## Ras and Rab interactor 1 (RIN1), Homo sapiens (entries 1 to 196 of 392)

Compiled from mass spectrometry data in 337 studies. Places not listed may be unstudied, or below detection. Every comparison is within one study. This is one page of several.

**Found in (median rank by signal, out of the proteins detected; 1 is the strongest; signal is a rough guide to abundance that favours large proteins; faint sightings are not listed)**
• cultured breast cell line — #790 of 6900 (1 study)
• lymphoma cell lines — #1200 of 9100 (1 study)
• foreskin fibroblasts — #1000 of 7200 (1 study)
• OE33 cells — #1200 of 5500 (1 study)
• urothelial cells — #1400 of 7500 (1 study)
• urothelial cells (Homo sapiens with BK polyomavirus) — #1500 of 7500 (1 study)
• fibroblasts (Homo sapiens with Murine respirovirus) — #1500 of 7300 (1 study)
• EA.hy926 cells — #1600 of 7900 (2 studies, 1500 to 1800)
• BJ-5ta cells — #1500 of 6400 (1 study)
• K029A cells — #1500 of 6300 (1 study)
• LPS141 cells — #1600 of 6600 (1 study)
• aortic smooth muscle cells — #1400 of 5300 (1 study)
• HMC3 cells — #1800 of 8200 (1 study)
• EGI-1 cells — #1600 of 5800 (1 study)
• hTERT RPE-1 cells — #1700 of 7100 (3 studies, 1500 to 3000)
• AsPC-1 cells — #1500 of 5300 (2 studies)
• DKFZ-BT40 cells — #1600 of 5600 (1 study)
• LX-2 cells — #1800 of 7300 (2 studies, 1500 to 2200)
• LM2 cells — #1900 of 7400 (1 study)
• MD55A3 cells — #2000 of 7700 (1 study)
• gingival fibroblasts (Homo sapiens with Human alphaherpesvirus 1) — #1600 of 5200 (1 study)
• CA1 region of hippocampus — #1700 of 5300 (1 study)
• jejunal enteroids — #2000 of 6700 (1 study)
• dentate gyrus — #1700 of 4900 (1 study)
• giant cell tumor of bone cells — #2000 of 7000 (1 study)
• SK-MEL-147 cells — #2200 of 8000 (1 study)
• cholangiocytes — #2200 of 7500 (1 study)
• mesenchymal stem cells — #2100 of 6900 (2 studies, 1500 to 2700)
• cancer cell lines — #2100 of 6900 (2 studies, 2000 to 2300)
• mesangial cells — #2200 of 6800 (1 study)
• NCI-H292 cells — #2000 of 6000 (1 study)
• Huh7 cells — #2500 of 8500 (4 studies, 1600 to 5900)
• trophectoderm stem cells — #1500 of 3000 (1 study)
• SNU-387 cells — #2100 of 6300 (2 studies, 1000 to 3300)
• RPE1 cells — #1700 of 3800 (4 studies, 1100 to 2400)
• iPSC-derived astrocytes (Homo sapiens with JC polyomavirus) — #2400 of 7600 (1 study)
• SK-MEL-2 cells — #2200 of 6600 (1 study)
• 1BR3-hTERT cells — #2400 of 7400 (1 study)
• JHOC-5 cells — #2300 of 6900 (2 studies, 2300 to 2400)
• dermal fibroblasts — #2200 of 5800 (5 studies, 1800 to 3400)
• glioma stem cells — #2600 of 8500 (2 studies, 2600 to 2700)
• HaCaT cells — #2600 of 8400 (3 studies, 2600 to 3200)
• MRC-5 cells (Homo sapiens with Simian adenovirus Y25 with Severe acute respiratory syndrome coronavirus 2) — #2200 of 5900 (1 study)
• RCC4 cells — #2300 of 6300 (1 study)
• epidermis — #1500 of 2400 (2 studies, 1200 to 1700)
• U-87 MG cells — #2600 of 7900 (2 studies)
• MRC-5 cells — #2300 of 5900 (1 study)
• U2OS cells — #2500 of 6700 (7 studies, 2100 to 4100)
• HT-1080 cells — #2500 of 6600 (4 studies, 2300 to 2600)
• LS180 cells — #3200 of 11000 (1 study)
• DU145 cells — #2400 of 6200 (2 studies, 2200 to 2700)
• HBEC3-KT cells — #2100 of 4600 (1 study)
• dental pulp stem cells — #2100 of 4400 (1 study)
• BT40 cells — #2100 of 4600 (1 study)
• NCI-H838 cells — #1800 of 3100 (1 study)
• fibroblasts — #2400 of 5700 (4 studies, 1500 to 3500)
• Patu-T cells — #1700 of 2800 (1 study)
• TIG-3 cells — #2600 of 6700 (1 study)
• DKFZ-BT66 cells — #2500 of 5700 (1 study)
• limbal epithelial stem cells — #2100 of 4100 (1 study)
• NCI-H2030 cells — #2500 of 5600 (2 studies, 2100 to 2800)
• BLM cells — #2900 of 7700 (1 study)
• 1321N1 cells — #3400 of 11000 (1 study)
• NCI-H1568 cells — #2800 of 7200 (1 study)
• osteoblasts — #2800 of 7100 (1 study)
• H1299 cells — #2800 of 7300 (3 studies, 2300 to 3600)
• bone marrow mesenchymal stem cells — #2500 of 5500 (2 studies, 2300 to 2700)
• pancreatic cancer cells — #2800 of 7000 (2 studies, 1500 to 4200)
• SW1990 cells — #2800 of 7000 (1 study)
• cancer-associated fibroblasts — #2800 of 6700 (2 studies, 2200 to 3400)
• entorhinal cortex — #2400 of 4800 (1 study)
• epithelial cells — #1800 of 2900 (1 study)
• MCF7 cells — #3000 of 7600 (4 studies, 1100 to 4900)
• LM3 cells — #2500 of 5300 (1 study)
• liver sinusoidal endothelial cells — #2800 of 6800 (1 study)
• HFF-1 cells — #2500 of 5400 (3 studies, 1700 to 2700)
• RKO cells — #2700 of 6100 (6 studies, 1800 to 3200)
• epidermis of skin equivalent — #2100 of 3700 (1 study)
• BxPC-3 cells — #2000 of 3400 (2 studies)
• GAMG cells — #3000 of 7400 (1 study)
• MDA-MB-231 cells — #2800 of 6400 (15 studies, middle half 2000 to 3600)
• renal proximal tubular epithelial cells — #3000 of 7500 (1 study)
• PC-3 cells — #2900 of 6900 (7 studies, 2000 to 3300)
• Hs 578T cells — #2600 of 5600 (2 studies, 1400 to 3900)
• bronchial epithelial cells — #2600 of 5500 (1 study)
• MCF10A cells — #3000 of 7200 (5 studies, 1700 to 4000)
• HFFF-TERT fibroblasts — #2900 of 6900 (2 studies, 2800 to 3000)
• SUM159PT cells — #2800 of 6000 (4 studies, 1900 to 3600)
• hippocampus — #2500 of 4800 (3 studies, 1700 to 3000)
• renal proximal tubular epithelial cells (Homo sapiens with BK polyomavirus) — #3100 of 7500 (1 study)
• WM239A cells — #3100 of 7200 (1 study)
• HFFF-TERT fibroblasts (Homo sapiens with Vaccinia virus) — #3100 of 6900 (2 studies, 3000 to 3100)
• UM-UC-3 cells — #2400 of 4100 (2 studies, 2200 to 2600)
• prefrontal cortex — #3400 of 8500 (1 study)
• keratinocytes — #2500 of 4600 (2 studies, 2200 to 2800)
• ES-2 cells — #2600 of 4800 (1 study)
• A431 cells — #3300 of 7900 (1 study)
• perirhinal cortex — #2600 of 4900 (1 study)
• skin organoid epidermis — #3100 of 7100 (1 study)
• HFFF-TERT fibroblasts (Homo sapiens with human cytomegalovirus) — #2800 of 5800 (1 study)
• OECM-1 cells — #3100 of 6700 (1 study)
• HT-29 cells — #3200 of 7500 (3 studies, 3200 to 3600)
• skin — #2700 of 5000 (2 studies, 2600 to 2700)
• HCT116 cells — #3000 of 6300 (21 studies, middle half 2500 to 3700)
• NCI-H1975 cells — #3400 of 7900 (1 study)
• Panc 10.05 cells — #2800 of 5500 (1 study)
• A549 cells (Homo sapiens with Influenza B virus) — #2800 of 5300 (1 study)
• OKF6/TERT1 cells — #2500 of 4100 (1 study)
• bronchial epithelial cells (Homo sapiens with Severe acute respiratory syndrome-related coronavirus) — #2800 of 5400 (1 study)
• ACHN cells — #2300 of 3400 (1 study)
• Hep3B2.1-7 cells — #3100 of 6600 (1 study)
• KM12C cells — #3200 of 6800 (1 study)
• LS1034 cells — #3500 of 7900 (1 study)
• SNU-423 cells — #3200 of 6600 (1 study)
• MelJuSo cells — #3200 of 6700 (1 study)
• IMR-90 cells — #3400 of 7500 (1 study)
• A2780 cells — #3400 of 7300 (3 studies, 2600 to 4900)
• THP-1 macrophages — #3300 of 7100 (1 study)
• HaCaT cells (Homo sapiens with Human alphaherpesvirus 1) — #3000 of 5800 (1 study)
• HFF-1 cells (Homo sapiens with Human betaherpesvirus 5) — #2800 of 5100 (1 study)
• iPSC-derived astrocytes — #3300 of 6900 (3 studies, 2300 to 4600)
• bronchial epithelial cells (Homo sapiens with Severe acute respiratory syndrome coronavirus 2) — #2900 of 5400 (1 study)
• temporal lobe — #2500 of 3800 (1 study)
• A375 cells — #3200 of 6100 (11 studies, middle half 2400 to 3600)
• MIA PaCa-2 cells — #3200 of 6100 (7 studies, 2400 to 3500)
• PSN1 cells — #3900 of 8900 (1 study)
• ARPE-19 cells — #3800 of 8300 (1 study)
• A-498 cells — #3600 of 7400 (1 study)
• skin fibroblasts — #2800 of 4500 (5 studies, 2400 to 3700)
• pancreatic islets — #3500 of 6900 (1 study)
• osteosarcoma cells — #3600 of 7100 (1 study)
• glioblastoma cells — #3600 of 7200 (3 studies, 2800 to 4200)
• tumor pericytes — #3200 of 5600 (1 study)
• white matter — #3600 of 6900 (1 study)
• MDA-MB-231-LM2 cells — #3200 of 5600 (1 study)
• OV81.2 cells — #3700 of 7200 (1 study)
• THP-1 macrophages (Homo sapiens with Vaccinia virus) — #3700 of 7200 (1 study)
• HUVEC-CS cells — #3400 of 5900 (1 study)
• SU.86.86 cells — #3900 of 7900 (1 study)
• enteroids — #3500 of 6300 (1 study)
• HFFF-TERT fibroblasts (Homo sapiens with Human betaherpesvirus 5) — #3700 of 7000 (2 studies, 3400 to 4000)
• fibroblasts (Homo sapiens with human cytomegalovirus) — #3600 of 6600 (1 study)
• A375R cells — #3400 of 5600 (1 study)
• H441 cells — #3900 of 7700 (2 studies, 3400 to 4400)
• embryoid bodies — #3800 of 7200 (1 study)
• THP-1 cells — #3400 of 5900 (1 study)
• MDA-MB-468 cells — #4700 of 11000 (1 study)
• Merkel cell carcinoma xenograft tumor (Homo sapiens with Mus musculus) — #4700 of 11000 (1 study)
• SaOS-2 cells — #3400 of 5400 (2 studies, 2600 to 4100)
• cultured cancer cells — #4200 of 8300 (1 study)
• Mast97 cells — #4300 of 8700 (1 study)
• intestinal epithelial cell monolayers — #3400 of 5500 (1 study)
• head and neck squamous cell carcinoma tumor — #4400 of 9200 (1 study)
• SK-MEL-28 cells — #4800 of 11000 (1 study)
• ME-1 cells — #3500 of 5800 (1 study)
• GSC456 glioblastoma stem cells — #3900 of 7000 (1 study)
• liver spheroids — #3600 of 5900 (1 study)
• A549 cells — #4000 of 7400 (13 studies, middle half 3700 to 4400)
• colorectal tumor — #4200 of 8000 (2 studies, 2000 to 6400)
• hepatic stellate cells — #3800 of 6400 (1 study)
• temporal cortex — #3400 of 5300 (1 study)
• SW1463 cells — #4400 of 8600 (1 study)
• H4 cells — #3400 of 5100 (1 study)
• Panc-1 cells — #3800 of 6600 (5 studies, 2300 to 4800)
• 22Rv1 cells — #3400 of 5100 (1 study)
• gastric cancer cell lines — #4100 of 7500 (1 study)
• hippocampal graft (Homo sapiens with Mus musculus) — #4200 of 7600 (1 study)
• GP2d cells — #4000 of 6700 (1 study)
• kidney tubular epithelial cells — #4600 of 9200 (1 study)
• iPSC-derived myoblasts — #3700 of 5700 (1 study)
• pericytes — #3900 of 6500 (1 study)
• colon cancer cells — #3800 of 6100 (1 study)
• melanoma cells — #4200 of 7400 (1 study)
• A549 cells (Homo sapiens with Influenza A virus) — #4600 of 8600 (3 studies, 3000 to 5100)
• pericytes (Homo sapiens with Severe acute respiratory syndrome coronavirus 2) — #4000 of 6500 (1 study)
• ovarian clear cell carcinoma cells — #3900 of 6100 (1 study)
• synovial fibroblasts — #3800 of 6000 (1 study)
• pericytes (Homo sapiens with Human immunodeficiency virus 1 with Severe acute respiratory syndrome coronavirus 2) — #4000 of 6500 (1 study)
• SNU-C5 cells (Homo sapiens with Escherichia coli) — #4800 of 9100 (1 study)
• SW620 cells — #4200 of 6800 (1 study)
• SNU-C5 cells — #4500 of 8000 (1 study)
• blastocyst — #3900 of 5800 (1 study)
• SKOV3-IP1 cells — #4100 of 6300 (1 study)
• induced pluripotent stem cells — #4600 of 7900 (4 studies, 1500 to 6700)
• endothelial colony forming cells — #4800 of 8300 (1 study)
• MFM223 and MDA-MB-231 cells — #4400 of 6900 (1 study)
• A549 cells (Homo sapiens with Simian adenovirus Y25 with Severe acute respiratory syndrome coronavirus 2) — #4200 of 6400 (1 study)
• OVCAR-8 cells — #4300 of 6600 (1 study)
• MV4-11 cells — #4600 of 7400 (3 studies, 2600 to 4700)
• OV231 cells — #4600 of 7200 (1 study)
• intestinal organoid monolayers (Homo sapiens with microbial community) — #4300 of 6300 (1 study)
• KM12SM cells — #4500 of 6700 (1 study)
• colorectal cancer organoids — #4400 of 6200 (1 study)
• pancreas — #4400 of 6400 (1 study)
• exocrine pancreas — #4500 of 6700 (1 study)
• KCNR cells — #5200 of 8700 (1 study)